== Lingo1 protein (Lingo1), Rattus norvegicus [G3V881] ==

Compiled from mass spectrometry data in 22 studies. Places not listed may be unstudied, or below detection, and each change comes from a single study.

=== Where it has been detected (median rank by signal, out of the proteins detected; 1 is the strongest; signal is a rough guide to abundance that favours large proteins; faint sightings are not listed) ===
brain — no. 970 of 3900 (3 studies, 870 to 1600)
cerebral cortex — no. 1100 of 3900 (1 study)
hippocampus — no. 1200 of 4800 (7 studies, 1000 to 1700)
frontal cortex — no. 1400 of 5800 (2 studies, 1300 to 1500)
medial amygdala — no. 1200 of 4500 (1 study)
neocortex — no. 1100 of 3300 (1 study)
medial prefrontal cortex — no. 1300 of 4500 (1 study)
cortical neurons — no. 1500 of 3300 (2 studies, 930 to 2000)
spinal cord — no. 2700 of 7100 (1 study)
nucleus accumbens — no. 2800 of 5900 (2 studies, 2600 to 3000)
neurointermediate lobe of pituitary — no. 3700 of 7300 (2 studies, 3000 to 4500)
cerebellum molecular layer — no. 3500 of 5100 (1 study)

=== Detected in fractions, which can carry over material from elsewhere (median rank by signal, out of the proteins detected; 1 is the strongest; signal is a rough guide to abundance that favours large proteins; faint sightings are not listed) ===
frontal cortex, synaptosomes — no. 1000 of 6700 (1 study)

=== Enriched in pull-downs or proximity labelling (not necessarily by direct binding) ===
pull-downs from primary rat cortical neuron cultures; Lys63-ubiquitin pull-down vs control pull-down: 17× (n=3)